Proteome of primary articular chondrocytes isolated from osteoarthritic human knee cartilage (1 to 516 of 7229)

Chondrocytes, the only cell type in articular cartilage, were released from knee cartilage removed during total joint replacement for osteoarthritis. Cartilage was digested with pronase and then overnight with type I collagenase. Cells were fixed with paraformaldehyde either in the tissue before digestion or only after the cells had been released. This page combines cells from both fixation routes.

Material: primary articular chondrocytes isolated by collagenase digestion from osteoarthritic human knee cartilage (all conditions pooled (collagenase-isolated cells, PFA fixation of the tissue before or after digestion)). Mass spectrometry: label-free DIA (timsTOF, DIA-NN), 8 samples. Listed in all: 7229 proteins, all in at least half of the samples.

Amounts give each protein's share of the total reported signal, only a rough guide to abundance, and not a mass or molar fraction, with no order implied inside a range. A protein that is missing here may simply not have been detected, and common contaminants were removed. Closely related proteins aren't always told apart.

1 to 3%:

| gene | name |
| --- | --- |
| H2AC21 | Histone H2A type 2-B |

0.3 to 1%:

| gene | description |
| --- | --- |
| ACAN | Aggrecan core protein |
| ACTG1 | Actin, cytoplasmic 2 |
| AHNAK | Neuroblast differentiation-associated protein AHNAK |
| ANXA1 | Annexin A1 |
| ANXA2 | Annexin A2 |
| ANXA5 | Annexin A5 |
| COL6A1 | Collagen alpha-1(VI) chain |
| COL6A2 | Collagen alpha-2(VI) chain |
| COL6A3 | Collagen alpha-3(VI) chain |
| ENO1 | Alpha-enolase |
| GAPDH | Glyceraldehyde-3-phosphate dehydrogenase |
| GSN | Gelsolin |
| H1-0 | Histone H1.0 |
| H1-2 | Histone H1.2 |
| H3-7 | Histone H3-7 |
| H4C1 | Histone H4 |
| HAPLN1 | Hyaluronan and proteoglycan link protein 1 |
| HSPA5 | Endoplasmic reticulum chaperone BiP |
| LDHA | L-lactate dehydrogenase A chain |
| LGALS1 | Galectin-1 |
| LGALS3 | Galectin-3 |
| LMNA | Prelamin-A/C |
| MIF | Macrophage migration inhibitory factor |
| MSN | Moesin |
| P4HB | Protein disulfide-isomerase |
| PGAM1 | Phosphoglycerate mutase 1 |
| PGK1 | Phosphoglycerate kinase 1 |
| PKM | Pyruvate kinase PKM |
| PPIA | Peptidyl-prolyl cis-trans isomerase A |
| PPIB | Peptidyl-prolyl cis-trans isomerase B |
| PRDX1 | Peroxiredoxin-1 |
| PRDX2 | Peroxiredoxin-2 |
| S100A4 | Protein S100-A4 |
| TPI1 | Triosephosphate isomerase |
| VIM | Vimentin |
| YWHAE | 14-3-3 protein epsilon |

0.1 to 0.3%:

| gene name | protein name |
| --- | --- |
| ACTBL2 | Beta-actin-like protein 2 |
| ACTN4 | Alpha-actinin-4 |
| AK1 | Adenylate kinase isoenzyme 1 |
| AKR1A1 | Aldo-keto reductase family 1 member A1 |
| ALDOA | Fructose-bisphosphate aldolase A |
| ALDOC | Fructose-bisphosphate aldolase C |
| ANXA4 | Annexin A4 |
| ANXA6 | Annexin A6 |
| APCS | Serum amyloid P-component |
| ARPC3 | Actin-related protein 2/3 complex subunit 3 |
| ARPC4 | Actin-related protein 2/3 complex subunit 4 |
| ATP5F1B | ATP synthase F(1) complex subunit beta, mitochondrial |
| BCAT1 | Branched-chain-amino-acid aminotransferase, cytosolic |
| CALR | Calreticulin |
| CAPG | Macrophage-capping protein |
| CAVIN1 | Caveolae-associated protein 1 |
| CBR1 | Carbonyl reductase [NADPH] 1 |
| CFL1 | Cofilin-1 |
| CLIC1 | Chloride intracellular channel protein 1 |
| CLTC | Clathrin heavy chain 1 |
| CMPK1 | UMP-CMP kinase |
| COMP | Cartilage oligomeric matrix protein |
| CRYAB | Alpha-crystallin B chain |
| CSTB | Cystatin-B |
| CTSD | Cathepsin D |
| CYB5R3 | NADH-cytochrome b5 reductase 3 |
| DDOST | Dolichyl-diphosphooligosaccharide--protein glycosyltransferase 48 kDa subunit |
| DPYSL2 | Dihydropyrimidinase-related protein 2 |
| DPYSL3 | Dihydropyrimidinase-related protein 3 |
| DSTN | Destrin |
| EEF1A1 | Elongation factor 1-alpha 1 |
| EEF1D | Elongation factor 1-delta |
| EEF1G | Elongation factor 1-gamma |
| EEF2 | Elongation factor 2 |
| EHD2 | EH domain-containing protein 2 |
| EIF4A1 | Eukaryotic initiation factor 4A-I |
| EIF5A | Eukaryotic translation initiation factor 5A-1 |
| ESD | S-formylglutathione hydrolase |
| FBN1 | Fibrillin-1 |
| FBXO2 | F-box only protein 2 |
| FGF2 | Fibroblast growth factor 2 |
| FHL1 | Four and a half LIM domains protein 1 |
| FSCN1 | Fascin |
| FTH1 | Ferritin heavy chain |
| FTL | Ferritin light chain |
| GDI2 | Rab GDP dissociation inhibitor beta |
| GLO1 | Lactoylglutathione lyase |
| GPI | Glucose-6-phosphate isomerase |
| GSTO1 | Glutathione S-transferase omega-1 |
| GSTP1 | Glutathione S-transferase P |
| GYG1 | Glycogenin-1 |
| H1-1 | Histone H1.1 |
| H1-4 | Histone H1.4 |
| H2AC11/H2AC7/H2AC12/… | Histone H2A type 1 |
| H2AC4/H2AC25/H2AC6 | Histone H2A type 1-B/E |
| H2AZ1/H2AZ2 | Histone H2A.Z |
| H2BC11/H2BC21 | Histone H2B type 1-J |
| H2BC18/H2BC9 | Histone H2B type 2-F |
| H3C1/H3-3A/H3C15 | Histone H3.1 |
| HAPLN3 | Hyaluronan and proteoglycan link protein 3 |
| HNRNPA2B1 | Heterogeneous nuclear ribonucleoproteins A2/B1 |
| HNRNPC | Heterogeneous nuclear ribonucleoproteins C1/C2 |
| HNRNPD | Heterogeneous nuclear ribonucleoprotein D0 |
| HNRNPH1 | Heterogeneous nuclear ribonucleoprotein H |
| HNRNPK | Heterogeneous nuclear ribonucleoprotein K |
| HNRNPU | Heterogeneous nuclear ribonucleoprotein U |
| HSP90AA1 | Heat shock protein HSP 90-alpha |
| HSP90AB1 | Heat shock protein HSP 90-beta |
| HSP90B1 | Endoplasmin |
| HSPA1A/HSPA1B | Heat shock 70 kDa protein 1A |
| HSPA1L | Heat shock 70 kDa protein 1-like |
| HSPA6 | Heat shock 70 kDa protein 6 |
| HSPA8 | Heat shock cognate 71 kDa protein |
| HSPB1 | Heat shock protein beta-1 |
| IDH1 | Isocitrate dehydrogenase [NADP] cytoplasmic |
| LDHB | L-lactate dehydrogenase B chain |
| LYZ | Lysozyme C |
| MACROH2A1 | Core histone macro-H2A.1 |
| MDH1 | Malate dehydrogenase, cytoplasmic |
| MELTF | Melanotransferrin |
| MFGE8 | Lactadherin |
| MYL6 | Myosin light polypeptide 6 |
| NME1 | Nucleoside diphosphate kinase A |
| NME2 | Nucleoside diphosphate kinase B |
| NNMT | Nicotinamide N-methyltransferase |
| NPM1 | Nucleophosmin |
| NT5E | 5'-nucleotidase |
| PAPSS2 | Bifunctional 3'-phosphoadenosine 5'-phosphosulfate synthase 2 |
| PARK7 | Parkinson disease protein 7 |
| PDIA3 | Protein disulfide-isomerase A3 |
| PEBP1 | Phosphatidylethanolamine-binding protein 1 |
| PFKP | ATP-dependent 6-phosphofructokinase, platelet type |
| PFN1 | Profilin-1 |
| PGM1 | Phosphoglucomutase-1 |
| PLA2G2A | Phospholipase A2, membrane associated |
| PRDX3 | Thioredoxin-dependent peroxide reductase, mitochondrial |
| PRDX5 | Peroxiredoxin-5, mitochondrial |
| PRDX6 | Peroxiredoxin-6 |
| PRG4 | Proteoglycan 4 |
| PSMD14 | 26S proteasome non-ATPase regulatory subunit 14 |
| PTMA | Prothymosin alpha |
| PYGB | Glycogen phosphorylase, brain form |
| PYGL | Glycogen phosphorylase, liver form |
| RAB1A | Ras-related protein Rab-1A |
| RAB1B | Ras-related protein Rab-1B |
| RAN | GTP-binding nuclear protein Ran |
| RECQL | ATP-dependent DNA helicase Q1 |
| RHOA | Transforming protein RhoA |
| RPL11 | Large ribosomal subunit protein uL5 |
| RPL13 | Large ribosomal subunit protein eL13 |
| RPL14 | Large ribosomal subunit protein eL14 |
| RPL17 | Large ribosomal subunit protein uL22 |
| RPL22 | Large ribosomal subunit protein eL22 |
| RPL23 | Large ribosomal subunit protein uL14 |
| RPL23A | Large ribosomal subunit protein uL23 |
| RPL31 | Large ribosomal subunit protein eL31 |
| RPL35A | Large ribosomal subunit protein eL33 |
| RPL7 | Large ribosomal subunit protein uL30 |
| RPL7A | Large ribosomal subunit protein eL8 |
| RPLP2 | Large ribosomal subunit protein P2 |
| RPN1 | Dolichyl-diphosphooligosaccharide--protein glycosyltransferase subunit 1 |
| RPS10 | Small ribosomal subunit protein eS10 |
| RPS15A | Small ribosomal subunit protein uS8 |
| RPS16 | Small ribosomal subunit protein uS9 |
| RPS18 | Small ribosomal subunit protein uS13 |
| RPS25 | Small ribosomal subunit protein eS25 |
| RPS27A | Ubiquitin-ribosomal protein eS31 fusion protein |
| RPS29 | Small ribosomal subunit protein uS14 |
| RPS3 | Small ribosomal subunit protein uS3 |
| RPS3A | Small ribosomal subunit protein eS1 |
| RPS4X | Small ribosomal subunit protein eS4, X isoform |
| RPS7 | Small ribosomal subunit protein eS7 |
| RPS8 | Small ribosomal subunit protein eS8 |
| RPSA | Small ribosomal subunit protein uS2 |
| S100A1 | Protein S100-A1 |
| S100A10 | Protein S100-A10 |
| S100A13 | Protein S100-A13 |
| S100B | Protein S100-B |
| SCIN | Scinderin |
| SELENBP1 | Methanethiol oxidase |
| SERPINB6 | Serpin B6 |
| SH3BGRL3 | SH3 domain-binding glutamic acid-rich-like protein 3 |
| SKP1 | S-phase kinase-associated protein 1 |
| SND1 | Staphylococcal nuclease domain-containing protein 1 |
| SOD1 | Superoxide dismutase [Cu-Zn] |
| SOD2 | Superoxide dismutase [Mn], mitochondrial |
| SSR1 | Translocon-associated protein subunit alpha |
| TALDO1 | Transaldolase |
| TGFBI | Transforming growth factor-beta-induced protein ig-h3 |
| TKT | Transketolase |
| TMEM109 | Voltage-gated monoatomic cation channel TMEM109 |
| TMT1A | Thiol S-methyltransferase TMT1A |
| TPD52L2 | Tumor protein D54 |
| TRAP1 | Heat shock protein 75 kDa, mitochondrial |
| TUBA1C | Tubulin alpha-1C chain |
| TUBA4A | Tubulin alpha-4A chain |
| TUBB | Tubulin beta chain |
| TUBB2A | Tubulin beta-2A chain |
| TUBB3 | Tubulin beta-3 chain |
| TUBB6 | Tubulin beta-6 chain |
| UBA1 | Ubiquitin-like modifier-activating enzyme 1 |
| UGDH | UDP-glucose 6-dehydrogenase |
| UGP2 | UTP--glucose-1-phosphate uridylyltransferase |
| VAT1 | Synaptic vesicle membrane protein VAT-1 homolog |
| VDAC1 | Non-selective voltage-gated ion channel VDAC1 |
| VDAC2 | Non-selective voltage-gated ion channel VDAC2 |
| YWHAZ | 14-3-3 protein zeta/delta |

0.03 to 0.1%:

| symbol | description |
| --- | --- |
| ABHD14B | Putative protein-lysine deacylase ABHD14B |
| ACLY | ATP-citrate synthase |
| ACTN1 | Alpha-actinin-1 |
| ACTR2 | Actin-related protein 2 |
| ACTR3 | Actin-related protein 3 |
| ADH5 | Alcohol dehydrogenase class-3 |
| ADK | Adenosine kinase |
| ADSS1 | Adenylosuccinate synthetase isozyme 1 |
| AHCY | Adenosylhomocysteinase |
| AKR1B1 | Aldo-keto reductase family 1 member B1 |
| AKR1C2 | Aldo-keto reductase family 1 member C2 |
| AKR1C3 | Aldo-keto reductase family 1 member C3 |
| AKR7A2 | Aflatoxin B1 aldehyde reductase member 2 |
| ALDH1A2 | Retinal dehydrogenase 2 |
| ALDH9A1 | 4-trimethylaminobutyraldehyde dehydrogenase |
| ANXA7 | Annexin A7 |
| AP2M1 | AP-2 complex subunit mu |
| AP2S1 | AP-2 complex subunit sigma |
| APRT | Adenine phosphoribosyltransferase |
| ARF1 | ADP-ribosylation factor 1 |
| ARF4 | ADP-ribosylation factor 4 |
| ARFGEF2 | Brefeldin A-inhibited guanine nucleotide-exchange protein 2 |
| ARHGDIA | Rho GDP-dissociation inhibitor 1 |
| ARL6IP5 | PRA1 family protein 3 |
| ARPC1B | Actin-related protein 2/3 complex subunit 1B |
| ARPC2 | Actin-related protein 2/3 complex subunit 2 |
| ASPH | Aspartyl/asparaginyl beta-hydroxylase |
| ASS1 | Argininosuccinate synthase |
| ATP1A1 | Sodium/potassium-transporting ATPase subunit alpha-1 |
| ATP5F1A | ATP synthase F(1) complex subunit alpha, mitochondrial |
| ATP5MF | ATP synthase F(0) complex subunit f, mitochondrial |
| ATP5MG | ATP synthase F(0) complex subunit g, mitochondrial |
| ATP5PD | ATP synthase peripheral stalk subunit d, mitochondrial |
| BDH2 | Dehydrogenase/reductase SDR family member 6 |
| BLVRB | Flavin reductase (NADPH) |
| CAD | Multifunctional protein CAD |
| CAND1 | Cullin-associated NEDD8-dissociated protein 1 |
| CANX | Calnexin |
| CAP1 | Adenylyl cyclase-associated protein 1 |
| CAPN2 | Calpain-2 catalytic subunit |
| CAPNS1 | Calpain small subunit 1 |
| CAPZA2 | F-actin-capping protein subunit alpha-2 |
| CAPZB | F-actin-capping protein subunit beta |
| CAV1 | Caveolin-1 |
| CCT2 | T-complex protein 1 subunit beta |
| CCT3 | T-complex protein 1 subunit gamma |
| CCT8 | T-complex protein 1 subunit theta |
| CDC42 | Cell division control protein 42 homolog |
| CFL2 | Cofilin-2 |
| CKAP4 | Cytoskeleton-associated protein 4 |
| CKB | Creatine kinase B-type |
| CLU | Clusterin |
| CNMD | Leukocyte cell-derived chemotaxin 1 |
| CNN3 | Calponin-3 |
| CNPY2 | Protein canopy homolog 2 |
| COL1A1 | Collagen alpha-1(I) chain |
| COL2A1 | Collagen alpha-1(II) chain |
| COPA | Coatomer subunit alpha |
| COPG1 | Coatomer subunit gamma-1 |
| CORO1C | Coronin-1C |
| CPNE1 | Copine-1 |
| CPNE3 | Copine-3 |
| CPQ | Carboxypeptidase Q |
| CRIP2 | Cysteine-rich protein 2 |
| CRYZ | Quinone oxidoreductase |
| CSRP1 | Cysteine and glycine-rich protein 1 |
| CTSB | Cathepsin B |
| CYCS | Cytochrome c |
| DARS1 | Aspartate--tRNA ligase, cytoplasmic |
| DBI | Acyl-CoA-binding protein |
| DBNL | Drebrin-like protein |
| DDT | D-dopachrome decarboxylase |
| DDX17 | Probable ATP-dependent RNA helicase DDX17 |
| DDX39B | Spliceosome RNA helicase DDX39B |
| DDX3X | ATP-dependent RNA helicase DDX3X |
| DYNC1H1 | Cytoplasmic dynein 1 heavy chain 1 |
| DYNLL2 | Dynein light chain 2, cytoplasmic |
| EDIL3 | EGF-like repeat and discoidin I-like domain-containing protein 3 |
| EEF1B2 | Elongation factor 1-beta |
| EIF4A2 | Eukaryotic initiation factor 4A-II |
| EIF5 | Eukaryotic translation initiation factor 5 |
| ENO2 | Gamma-enolase |
| ERGIC1 | Endoplasmic reticulum-Golgi intermediate compartment protein 1 |
| ERP44 | Endoplasmic reticulum resident protein 44 |
| F13A1 | Coagulation factor XIII A chain |
| FAM114A1 | Protein NOXP20 |
| FAM162A | Protein FAM162A |
| FAU | Ubiquitin-like FUBI-ribosomal protein eS30 fusion protein |
| FKBP10 | Peptidyl-prolyl cis-trans isomerase FKBP10 |
| FLNA | Filamin-A |
| FLNB | Filamin-B |
| FN1 | Fibronectin |
| FUS | RNA-binding protein FUS |
| GAA | Lysosomal alpha-glucosidase |
| GALE | UDP-glucose 4-epimerase |
| GANAB | Neutral alpha-glucosidase AB |
| GBE1 | 1,4-alpha-glucan-branching enzyme |
| GDI1 | Rab GDP dissociation inhibitor alpha |
| GFPT1 | Glutamine--fructose-6-phosphate aminotransferase [isomerizing] 1 |
| GLOD4 | Glyoxalase domain-containing protein 4 |
| GMDS | GDP-mannose 4,6 dehydratase |
| GMPPB | Mannose-1-phosphate guanylyltransferase catalytic subunit beta |
| GNAI2 | Guanine nucleotide-binding protein G(i) subunit alpha-2 |
| GOT2 | Aspartate aminotransferase, mitochondrial |
| GRHPR | Glyoxylate reductase/hydroxypyruvate reductase |
| GSKIP | GSK3B-interacting protein |
| GSTM2 | Glutathione S-transferase Mu 2 |
| GSTM3 | Glutathione S-transferase Mu 3 |
| GSTT1 | Glutathione S-transferase theta-1 |
| GSTT2B | Glutathione S-transferase theta-2B |
| H1-10 | Histone H1.10 |
| H3-5 | Histone H3.3C |
| HDGF | Hepatoma-derived growth factor |
| HDLBP | Vigilin |
| HK1 | Hexokinase-1 |
| HMGB1 | High mobility group protein B1 |
| HMOX1 | Heme oxygenase 1 |
| HNRNPA1 | Heterogeneous nuclear ribonucleoprotein A1 |
| HNRNPA3 | Heterogeneous nuclear ribonucleoprotein A3 |
| HNRNPAB | Heterogeneous nuclear ribonucleoprotein A/B |
| HNRNPL | Heterogeneous nuclear ribonucleoprotein L |
| HNRNPM | Heterogeneous nuclear ribonucleoprotein M |
| HNRNPR | Heterogeneous nuclear ribonucleoprotein R |
| HP1BP3 | Heterochromatin protein 1-binding protein 3 |
| HSPA9 | Stress-70 protein, mitochondrial |
| HSPD1 | 60 kDa heat shock protein, mitochondrial |
| HSPE1 | 10 kDa heat shock protein, mitochondrial |
| HTRA1 | Serine protease HTRA1 |
| ILF3 | Interleukin enhancer-binding factor 3 |
| ILK | Scaffold protein ILK |
| IQGAP1 | Ras GTPase-activating-like protein IQGAP1 |
| LAP3 | Cytosol aminopeptidase |
| LASP1 | LIM and SH3 domain protein 1 |
| LMNB2 | Lamin-B2 |
| LRRC59 | Leucine-rich repeat-containing protein 59 |
| LSM5 | U6 snRNA-associated Sm-like protein LSm5 |
| LTA4H | Leukotriene A-4 hydrolase |
| MAP4 | Microtubule-associated protein 4 |
| MATR3 | Matrin-3 |
| MDH2 | Malate dehydrogenase, mitochondrial |
| MGP | Matrix Gla protein |
| MTAP | S-methyl-5'-thioadenosine phosphorylase |
| MVP | Major vault protein |
| MYADM | Myeloid-associated differentiation marker |
| MYH9 | Myosin-9 |
| MYL3 | Myosin light chain 3 |
| MYO18A | Unconventional myosin-XVIIIa |
| MYO1C | Unconventional myosin-Ic |
| NACA | Nascent polypeptide-associated complex subunit alpha, muscle-specific form |
| NAMPT | Nicotinamide phosphoribosyltransferase |
| NAP1L1 | Nucleosome assembly protein 1-like 1 |
| NCL | Nucleolin |
| NDRG1 | Protein NDRG1 |
| NIBAN2 | Protein Niban 2 |
| NONO | Non-POU domain-containing octamer-binding protein |
| NPEPPS | Puromycin-sensitive aminopeptidase |
| NUCB2 | Nucleobindin-2 |
| NUTF2 | Nuclear transport factor 2 |
| OSTC | Oligosaccharyltransferase complex subunit OSTC |
| P4HA1 | Prolyl 4-hydroxylase subunit alpha-1 |
| PABPC4 | Polyadenylate-binding protein 4 |
| PAFAH1B2 | Platelet-activating factor acetylhydrolase IB subunit alpha2 |
| PAPSS1 | Bifunctional 3'-phosphoadenosine 5'-phosphosulfate synthase 1 |
| PCBP1 | Poly(rC)-binding protein 1 |
| PCBP2 | Poly(rC)-binding protein 2 |
| PCYOX1 | Prenylcysteine oxidase 1 |
| PDCD6 | Programmed cell death protein 6 |
| PDIA4 | Protein disulfide-isomerase A4 |
| PDIA6 | Protein disulfide-isomerase A6 |
| PDLIM5 | PDZ and LIM domain protein 5 |
| PFKL | ATP-dependent 6-phosphofructokinase, liver type |
| PGD | 6-phosphogluconate dehydrogenase, decarboxylating |
| PGLS | 6-phosphogluconolactonase |
| PHGDH | D-3-phosphoglycerate dehydrogenase |
| PICALM | Phosphatidylinositol-binding clathrin assembly protein |
| PLEC | Plectin |
| PLIN3 | Perilipin-3 |
| PLOD2 | Procollagen-lysine,2-oxoglutarate 5-dioxygenase 2 |
| PLS3 | Plastin-3 |
| PPP3CA | Protein phosphatase 3 catalytic subunit alpha |
| PRDX4 | Peroxiredoxin-4 |
| PRELP | Prolargin |
| PRKAR1A | cAMP-dependent protein kinase type I-alpha regulatory subunit |
| PRKCA | Protein kinase C alpha type |
| PRKCSH | Glucosidase 2 subunit beta |
| PRPS1 | Ribose-phosphate pyrophosphokinase 1 |
| PRPSAP2 | Phosphoribosyl pyrophosphate synthase-associated protein 2 |
| PSMA1 | Proteasome subunit alpha type-1 |
| PSMA3 | Proteasome subunit alpha type-3 |
| PSMA5 | Proteasome subunit alpha type-5 |
| PSMA6 | Proteasome subunit alpha type-6 |
| PSMA7 | Proteasome subunit alpha type-7 |
| PSMB1 | Proteasome subunit beta type-1 |
| PSMB2 | Proteasome subunit beta type-2 |
| PSMB5 | Proteasome subunit beta type-5 |
| PSMC3 | 26S proteasome regulatory subunit 6A |
| PSMD5 | 26S proteasome non-ATPase regulatory subunit 5 |
| PSMD7 | 26S proteasome non-ATPase regulatory subunit 7 |
| PSME1 | Proteasome activator complex subunit 1 |
| PTBP1 | Polypyrimidine tract-binding protein 1 |
| RAB2A | Ras-related protein Rab-2A |
| RAB6A | Ras-related protein Rab-6A |
| RAB7A | Ras-related protein Rab-7a |
| RAC1 | Ras-related C3 botulinum toxin substrate 1 |
| RACK1 | Small ribosomal subunit protein RACK1 |
| RAP1A | Ras-related protein Rap-1A |
| RBM3 | RNA-binding protein 3 |
| RCN3 | Reticulocalbin-3 |
| RHOC | Rho-related GTP-binding protein RhoC |
| RNH1 | Ribonuclease inhibitor |
| RPA3 | Replication protein A 14 kDa subunit |
| RPL10 | Large ribosomal subunit protein uL16 |
| RPL10A | Large ribosomal subunit protein uL1 |
| RPL12 | Large ribosomal subunit protein uL11 |
| RPL13A | Large ribosomal subunit protein uL13 |
| RPL15 | Large ribosomal subunit protein eL15 |
| RPL18 | Large ribosomal subunit protein eL18 |
| RPL18A | Large ribosomal subunit protein eL20 |
| RPL19 | Large ribosomal subunit protein eL19 |
| RPL21 | Large ribosomal subunit protein eL21 |
| RPL24 | Large ribosomal subunit protein eL24 |
| RPL27 | Large ribosomal subunit protein eL27 |
| RPL27A | Large ribosomal subunit protein uL15 |
| RPL28 | Large ribosomal subunit protein eL28 |
| RPL29 | Large ribosomal subunit protein eL29 |
| RPL3 | Large ribosomal subunit protein uL3 |
| RPL30 | Large ribosomal subunit protein eL30 |
| RPL34 | Large ribosomal subunit protein eL34 |
| RPL4 | Large ribosomal subunit protein uL4 |
| RPL6 | Large ribosomal subunit protein eL6 |
| RPL8 | Large ribosomal subunit protein uL2 |
| RPL9 | Large ribosomal subunit protein uL6 |
| RPLP0 | Large ribosomal subunit protein uL10 |
| RPN2 | Dolichyl-diphosphooligosaccharide--protein glycosyltransferase subunit 2 |
| RPS11 | Small ribosomal subunit protein uS17 |
| RPS13 | Small ribosomal subunit protein uS15 |
| RPS14 | Small ribosomal subunit protein uS11 |
| RPS15 | Small ribosomal subunit protein uS19 |
| RPS19 | Small ribosomal subunit protein eS19 |
| RPS2 | Small ribosomal subunit protein uS5 |
| RPS20 | Small ribosomal subunit protein uS10 |
| RPS21 | Small ribosomal subunit protein eS21 |
| RPS24 | Small ribosomal subunit protein eS24 |
| RPS27 | Small ribosomal subunit protein eS27 |
| RPS28 | Small ribosomal subunit protein eS28 |
| RPS5 | Small ribosomal subunit protein uS7 |
| RPS6 | Small ribosomal subunit protein eS6 |
| RPS9 | Small ribosomal subunit protein uS4 |
| RRBP1 | Ribosome-binding protein 1 |
| S100A11 | Protein S100-A11 |
| S100A6 | Protein S100-A6 |
| SARS1 | Serine--tRNA ligase, cytoplasmic |
| SEC11A | Signal peptidase complex catalytic subunit SEC11A |
| SEC22B | Vesicle-trafficking protein SEC22b |
| SEC23A | Protein transport protein Sec23A |
| SEC61G | Protein transport protein Sec61 subunit gamma |
| SEPTIN2 | Septin-2 |
| SERPINB1 | Leukocyte elastase inhibitor |
| SERPINH1 | Serpin H1 |
| SFPQ | Splicing factor, proline- and glutamine-rich |
| SH3BGRL | Adapter SH3BGRL |
| SLC25A3 | Solute carrier family 25 member 3 |
| SLC25A6 | ADP/ATP translocase 3 |
| SNRPB | Small nuclear ribonucleoprotein-associated proteins B and B' |
| SNRPD1 | Small nuclear ribonucleoprotein Sm D1 |
| SNRPD3 | Small nuclear ribonucleoprotein Sm D3 |
| SNRPE | Small nuclear ribonucleoprotein E |
| SNRPGP15/SNRPG | Putative small nuclear ribonucleoprotein G-like protein 15 |
| SNTB2 | Beta-2-syntrophin |
| SPAG9 | C-Jun-amino-terminal kinase-interacting protein 4 |
| SRI | Sorcin |
| SRM | Spermidine synthase |
| SRSF2 | Serine/arginine-rich splicing factor 2 |
| SRSF3 | Serine/arginine-rich splicing factor 3 |
| SRSF4 | Serine/arginine-rich splicing factor 4 |
| SSR4 | Translocon-associated protein subunit delta |
| ST13 | Hsc70-interacting protein |
| STIP1 | Stress-induced-phosphoprotein 1 |
| STK26 | Serine/threonine-protein kinase 26 |
| STOM | Stomatin |
| STT3A | Dolichyl-diphosphooligosaccharide--protein glycosyltransferase subunit STT3A |
| SUMO2 | Small ubiquitin-related modifier 2 |
| SURF4 | Surfeit locus protein 4 |
| TAGLN2 | Transgelin-2 |
| TCEAL3 | Transcription elongation factor A protein-like 3 |
| TGM2 | Protein-glutamine gamma-glutamyltransferase 2 |
| TLN1 | Talin-1 |
| TMED10 | Transmembrane emp24 domain-containing protein 10 |
| TMED7 | Transmembrane emp24 domain-containing protein 7 |
| TMED9 | Transmembrane emp24 domain-containing protein 9 |
| TMEM167A | Protein kish-A |
| TMEM43 | Transmembrane protein 43 |
| TPD52 | Tumor protein D52 |
| TPM4 | Tropomyosin alpha-4 chain |
| TPT1 | Translationally-controlled tumor protein |
| TRPV4 | Transient receptor potential cation channel subfamily V member 4 |
| TSNAX | Translin-associated protein X |
| TUBA8 | Tubulin alpha-8 chain |
| TUBB4A | Tubulin beta-4A chain |
| TXN | Thioredoxin |
| TXNDC12 | Thioredoxin domain-containing protein 12 |
| TXNDC5 | Thioredoxin domain-containing protein 5 |
| USO1 | General vesicular transport factor p115 |
| VCL | Vinculin |
| VCP | Transitional endoplasmic reticulum ATPase |
| VKORC1 | Vitamin K epoxide reductase complex subunit 1 |
| WDR1 | WD repeat-containing protein 1 |
| XPNPEP3 | Xaa-Pro aminopeptidase 3 |
| XRCC5 | X-ray repair cross-complementing protein 5 |
| XRCC6 | X-ray repair cross-complementing protein 6 |
| YWHAG | 14-3-3 protein gamma |
| YWHAQ | 14-3-3 protein theta |

Glycolytic enzymes (LDHA, TPI1, PKM, GAPDH, PGK1, ENO1) rank among the most abundant proteins, as expected for cells adapted to avascular, low-oxygen cartilage. Cartilage matrix components are also prominent, including the three collagen VI chains, link protein HAPLN1 and aggrecan; collagen VI forms the pericellular matrix around chondrocytes, so some of this signal may come from matrix still attached to the isolated cells. Because fixed and unfixed preparations are combined, proteins that change during the overnight digestion contribute at an average level. The eight samples are fixed and unfixed preparations from only four individuals, so they are not eight independent donors.